# Elongation factor 1-gamma (APZ42_011850), Daphnia magna [A0A162SFR6]

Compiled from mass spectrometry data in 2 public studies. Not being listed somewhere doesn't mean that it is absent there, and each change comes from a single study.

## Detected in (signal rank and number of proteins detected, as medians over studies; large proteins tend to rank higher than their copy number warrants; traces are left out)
* whole organism [no. 240 of 2300 (1 study)]
* whole body [no. 400 of 4400 (1 study)]
* gut [no. 840 of 5000 (1 study)]